Title: Homo sapiens NISCH (Nischarin) (entries 1 to 200 of 401)

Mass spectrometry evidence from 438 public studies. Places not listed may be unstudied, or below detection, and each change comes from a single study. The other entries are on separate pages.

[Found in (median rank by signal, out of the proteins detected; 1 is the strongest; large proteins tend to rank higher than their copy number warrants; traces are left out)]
- high-grade glioma	no. 390 of 4600 (1 study)
- femoral artery	no. 690 of 3600 (1 study)
- D283 Med cells	no. 1900 of 9600 (1 study)
- COR-L24 cells	no. 1800 of 8500 (1 study)
- dentate gyrus	no. 1500 of 4900 (1 study)
- testis	no. 1800 of 5700 (1 study)
- pancreatic islets	no. 1800 of 5200 (2 studies, 1700 to 1900)
- HEK293T cells (Homo sapiens with Severe acute respiratory syndrome coronavirus 2)	no. 1900 of 5200 (1 study)
- MRC-5 cells	no. 2100 of 5900 (1 study)
- VCaP cells	no. 2200 of 6300 (2 studies, 1600 to 2700)
- articular chondrocytes	no. 2400 of 7200 (1 study)
- OCI cells	no. 1500 of 2900 (1 study)
- THP-1 macrophages	no. 2000 of 5200 (4 studies, 1700 to 3100)
- frontal cortex	no. 1800 of 4100 (3 studies, 1500 to 2800)
- MDA-MB-231-LM2 cells	no. 2200 of 5600 (1 study)
- MRC-5 cells (Homo sapiens with Simian adenovirus Y25 with Severe acute respiratory syndrome coronavirus 2)	no. 2300 of 5900 (1 study)
- brain organoids (Homo sapiens with Oropouche virus)	no. 2100 of 5200 (1 study)
- QBI-293 cells	no. 2500 of 7000 (1 study)
- temporal lobe	no. 1800 of 3800 (1 study)
- prefrontal cortex	no. 2700 of 8500 (1 study)
- parietal cortex	no. 1800 of 3700 (1 study)
- hippocampus	no. 2000 of 4700 (2 studies, 1900 to 2200)
- medulloblastoma tumor	no. 2700 of 8300 (1 study)
- CA1 region of hippocampus	no. 2200 of 5300 (1 study)
- jejunal enteroids	no. 2500 of 6700 (1 study)
- white matter	no. 2500 of 6900 (1 study)
- patient-derived glioblastoma cells	no. 2000 of 4100 (1 study)
- carotid artery	no. 1400 of 2200 (1 study)
- SaOS-2 cells	no. 2600 of 7000 (1 study)
- Flp-In 293 cells	no. 2800 of 7700 (1 study)
- THP-1 cells	no. 2500 of 6000 (7 studies, 950 to 3400)
- temporal cortex	no. 2200 of 4800 (2 studies, 1800 to 2700)
- iPSC-derived neural cells	no. 2900 of 8300 (1 study)
- iPSC-derived astrocytes (Homo sapiens with JC polyomavirus)	no. 2800 of 7600 (1 study)
- jejunal mucosa	no. 2600 of 6400 (1 study)
- Flp-In T-REx 293 cells	no. 3000 of 8300 (1 study)
- iPSC-derived retinal pigment epithelium	no. 2800 of 7600 (1 study)
- breast	no. 2800 of 7300 (1 study)
- prostate tumor orthograft (Homo sapiens with Mus musculus)	no. 1700 of 2700 (1 study)
- SK-MEL-239 cells	no. 2300 of 4700 (1 study)
- organotypic epidermis	no. 2700 of 6700 (1 study)
- embryonic stem cells	no. 3200 of 9000 (3 studies, 3100 to 3900)
- cerebral cortex	no. 2500 of 5600 (3 studies, 2500 to 3300)
- HT-29 cells	no. 3200 of 9100 (3 studies, 2200 to 5600)
- cerebellum	no. 2000 of 3500 (4 studies, 1700 to 2500)
- iPSC-derived midbrain dopaminergic neurons	no. 2800 of 6800 (2 studies, 1900 to 3700)
- 1321N1 cells	no. 3600 of 11000 (1 study)
- Jurkat cells	no. 2800 of 6500 (14 studies, middle half 2100 to 3400)
- HEK293T cells	no. 2800 of 6300 (28 studies, middle half 2400 to 3600)
- ARPE-19 cells	no. 2900 of 6600 (2 studies, 2700 to 3200)
- medulloblastoma	no. 3100 of 7700 (2 studies, 2700 to 3600)
- kidney tubular epithelial cells	no. 3500 of 9200 (1 study)
- Merkel cell carcinoma xenograft tumor (Homo sapiens with Mus musculus)	no. 3700 of 11000 (1 study)
- naive T cells	no. 2700 of 5400 (1 study)
- lymphoma cell lines	no. 3500 of 9100 (1 study)
- subcutaneous adipose tissue	no. 2300 of 3900 (1 study)
- middle temporal gyrus	no. 2100 of 3200 (1 study)
- NCI-H660 cells	no. 3600 of 9500 (1 study)
- substantia nigra	no. 2600 of 5000 (2 studies, 2500 to 2800)
- sensorimotor cortex	no. 2100 of 3200 (1 study)
- T-REx-293 cells	no. 3600 of 8900 (1 study)
- RKO cells	no. 3200 of 7100 (4 studies, 2300 to 4000)
- synovial membrane	no. 3200 of 7000 (1 study)
- SK-MEL-28 cells	no. 3900 of 11000 (1 study)
- dermal fibroblasts	no. 2900 of 5900 (5 studies, 2800 to 4400)
- entorhinal cortex	no. 2700 of 4800 (1 study)
- chronic lymphocytic leukemia cells	no. 2100 of 3000 (1 study)
- HEK293 cells	no. 3200 of 7100 (23 studies, middle half 3000 to 3700)
- induced neurons	no. 3300 of 7600 (3 studies, 3000 to 3800)
- placenta barrier model	no. 3200 of 7000 (1 study)
- adrenal gland	no. 3200 of 6900 (2 studies, 2700 to 3700)
- glioma stem cells	no. 3600 of 8500 (2 studies, 2700 to 4400)
- melanoma cells	no. 3300 of 7400 (1 study)
- HL-60 cells	no. 2900 of 5600 (2 studies, 2800 to 3000)
- A375 cells	no. 3500 of 8000 (5 studies, 780 to 4000)
- THP-1 macrophages (Homo sapiens with Vaccinia virus)	no. 3300 of 7200 (1 study)
- SUM159PT cells	no. 3100 of 6400 (3 studies, 2500 to 4200)
- interventricular septum	no. 2900 of 5400 (1 study)
- perirhinal cortex	no. 2800 of 4900 (1 study)
- OVCAR-8 cells	no. 3100 of 6000 (1 study)
- U2OS cells	no. 3500 of 7500 (8 studies, middle half 3300 to 3800)
- prostate cancer cells	no. 3900 of 9600 (1 study)
- soleus muscle	no. 3100 of 5800 (1 study)
- mesangial cells	no. 3400 of 6800 (1 study)
- MDA-MB-231 cells	no. 3200 of 6300 (16 studies, middle half 2700 to 3500)
- T-ALL cells	no. 3500 of 7500 (1 study)
- BT-474 cells	no. 3100 of 5800 (4 studies, 2300 to 5000)
- retinal pigment epithelium	no. 3500 of 7100 (1 study)
- colorectal cancer organoids	no. 3300 of 6400 (1 study)
- hTERT RPE-1 cells	no. 3700 of 7800 (2 studies, 3200 to 4100)
- urothelial cells (Homo sapiens with BK polyomavirus)	no. 3600 of 7500 (1 study)
- kidney	no. 3100 of 5400 (2 studies, 3000 to 3100)
- AMO-1 cells	no. 3000 of 5300 (1 study)
- ovarian tumor	no. 3600 of 7700 (2 studies, 2600 to 4700)
- pancreatic cancer cells	no. 3500 of 7000 (2 studies, 2900 to 4000)
- cerebral organoids	no. 3600 of 7300 (2 studies, 2900 to 4300)
- kidney cortex	no. 3300 of 6200 (1 study)
- skin tumor	no. 3400 of 6500 (1 study)
- iPSC-derived macrophages	no. 3600 of 7200 (2 studies, 2700 to 4400)
- urothelial cells	no. 3600 of 7500 (1 study)
- NB1 cells	no. 3800 of 8300 (2 studies, 2500 to 5200)
- SCaBER cells	no. 3100 of 5400 (1 study)
- head and neck squamous cell carcinoma tumor	no. 4100 of 9200 (1 study)
- MIA PaCa-2 cells	no. 3500 of 6900 (4 studies, 2800 to 3900)
- MCF7 cells	no. 3800 of 7900 (6 studies, 2200 to 5200)
- iPSC-derived microglia	no. 3500 of 6700 (2 studies, 3200 to 3700)
- K562 cells	no. 3600 of 7100 (15 studies, middle half 3100 to 3900)
- endometrium	no. 2700 of 4000 (1 study)
- mature monocyte-derived dendritic cells	no. 2600 of 3800 (1 study)
- tumor pericytes	no. 3200 of 5600 (1 study)
- Huh7 xenograft tumor (Homo sapiens with Mus musculus)	no. 2800 of 4400 (1 study)
- brainstem	no. 2700 of 4000 (1 study)
- lung tumor	no. 3500 of 6800 (2 studies, 3000 to 4100)
- occipital cortex	no. 2700 of 3800 (1 study)
- MAST109 cells	no. 4000 of 8700 (1 study)
- midbrain organoids	no. 3400 of 6300 (1 study)
- colon cancer cells	no. 3400 of 6100 (1 study)
- monocyte-derived mature dendritic cells	no. 2700 of 3900 (1 study)
- LS180 cells	no. 4500 of 11000 (1 study)
- U1 cells (Homo sapiens with Human immunodeficiency virus 1)	no. 3500 of 6400 (1 study)
- NALM-6 cells	no. 3900 of 8100 (1 study)
- bronchoalveolar lavage fluid	no. 3000 of 4600 (1 study)
- skin	no. 3200 of 5200 (3 studies, 2400 to 3500)
- JeKo-1 cells	no. 3300 of 5500 (1 study)
- PC-3 cells	no. 3700 of 7200 (4 studies, 1800 to 4300)
- renal proximal tubular epithelial cells	no. 3800 of 7500 (1 study)
- bone marrow plasma cells	no. 3400 of 5900 (1 study)
- liver sinusoidal endothelial cells	no. 3700 of 6800 (1 study)
- renal proximal tubular epithelial cells (Homo sapiens with BK polyomavirus)	no. 3900 of 7500 (1 study)
- GP2d cells	no. 3700 of 6700 (1 study)
- T47D cells	no. 3300 of 5600 (5 studies, 2600 to 3700)
- cervical squamous cell carcinoma cells	no. 3600 of 6300 (1 study)
- SK-BR-3 cells	no. 3300 of 5600 (1 study)
- mesenchymal stem cells	no. 3700 of 6900 (2 studies, 3300 to 4200)
- iPSC-derived neurons	no. 3700 of 6900 (5 studies, 2100 to 4700)
- sperm	no. 3700 of 6800 (2 studies, 2800 to 4600)
- BLM cells	no. 4000 of 7700 (1 study)
- umbilical vein endothelial cells	no. 3500 of 5900 (3 studies, 2900 to 4000)
- BT-549 cells	no. 3800 of 7000 (3 studies, 2700 to 4200)
- CD4+CCR6+ T cells	no. 3200 of 5000 (1 study)
- cardiac endothelial cells	no. 4200 of 8400 (1 study)
- cortical organoids	no. 3600 of 6100 (1 study)
- thoracic aorta	no. 3800 of 6800 (1 study)
- LGG275 astrocytoma cells	no. 3300 of 5300 (1 study)
- cancer cell lines	no. 3900 of 7300 (1 study)
- EBC-1 cells	no. 3900 of 7100 (1 study)
- skin organoid epidermis	no. 3900 of 7100 (1 study)
- memory T cells	no. 3500 of 5500 (1 study)
- SK-MEL-147 cells	no. 4100 of 8000 (1 study)
- blood outgrowth endothelial cells	no. 4300 of 8300 (1 study)
- HEL92.1.7 cells	no. 3600 of 5800 (1 study)
- stem cell-derived islets	no. 3200 of 4700 (1 study)
- BJ-5ta cells	no. 3800 of 6400 (1 study)
- heart left ventricle	no. 3900 of 6800 (2 studies, 3700 to 4100)
- fibroblasts (Homo sapiens with human cytomegalovirus)	no. 3800 of 6600 (1 study)
- HEK293 Flp-In cells	no. 4300 of 8400 (1 study)
- JJN-3 cells	no. 4300 of 8400 (1 study)
- neural stem cells	no. 4300 of 8400 (2 studies, 4200 to 4400)
- SNU-C5 cells (Homo sapiens with Escherichia coli)	no. 4500 of 9100 (1 study)
- 293T cells	no. 4100 of 7600 (1 study)
- A2780 cells	no. 4100 of 7600 (2 studies, 4000 to 4200)
- kidney tubulointerstitium	no. 3900 of 6800 (1 study)
- 293T cells (Homo sapiens with Severe acute respiratory syndrome coronavirus 2)	no. 4100 of 7600 (1 study)
- embryoid bodies	no. 4000 of 7200 (1 study)
- LPS141 cells	no. 4300 of 8200 (1 study)
- H460 cells	no. 3800 of 6500 (1 study)
- SNU-C5 cells	no. 4200 of 8000 (1 study)
- germinal vesicle oocytes	no. 3700 of 6000 (1 study)
- MOLT-4 cells	no. 3600 of 5600 (2 studies, 3300 to 3800)
- Hs 578T cells	no. 3500 of 5500 (1 study)
- AML cells	no. 3900 of 6600 (1 study)
- brain	no. 3400 of 5100 (3 studies, 2200 to 3400)
- HFFF-TERT fibroblasts (Homo sapiens with human cytomegalovirus)	no. 3600 of 5800 (1 study)
- OCI-Ly1 cells	no. 4300 of 7900 (1 study)
- SIG-M5 cells	no. 3700 of 5800 (1 study)
- HUVEC	no. 4500 of 8900 (2 studies, 4200 to 4900)
- Mast97 cells	no. 4500 of 8700 (1 study)
- BT-20 cells	no. 4400 of 8100 (1 study)
- NB4 cells	no. 3700 of 6000 (1 study)
- MFM223 and MDA-MB-231 cells	no. 4000 of 6900 (1 study)
- synovial fibroblasts	no. 3800 of 6000 (1 study)
- lung endothelial cells	no. 4500 of 8500 (1 study)
- jejunal enterocytes	no. 3800 of 6200 (1 study)
- CD34+ hematopoietic stem/progenitor cells	no. 4100 of 7000 (1 study)
- DLD-1 cells	no. 4700 of 9300 (2 studies, 4000 to 5400)
- MDA-MB-468 cells	no. 4000 of 6700 (3 studies, 2900 to 4200)
- keratinocytes	no. 3400 of 4900 (1 study)
- KCNR cells	no. 4600 of 8700 (1 study)
- PSN1 cells	no. 4600 of 8900 (1 study)
- hESC-derived organoids	no. 4200 of 7200 (1 study)
- foreskin fibroblasts	no. 4200 of 7200 (1 study)
- SW1463 cells	no. 4600 of 8600 (1 study)
- HCT116 cells	no. 4300 of 7500 (8 studies, middle half 4100 to 4600)
- U-87 MG cells	no. 4400 of 7900 (2 studies, 4300 to 4400)
- Huh7 cells	no. 4900 of 9800 (3 studies, 3200 to 6400)
- NT2-D1 cells	no. 3500 of 5000 (1 study)
- iPSC-derived cardiomyocytes	no. 3900 of 6400 (4 studies, 3300 to 5600)
- H1299 cells	no. 4300 of 7500 (2 studies, 4200 to 4400)
- lentoid bodies	no. 4600 of 8700 (1 study)
- SH-SY5Y cells	no. 4600 of 8600 (8 studies, middle half 4300 to 4800)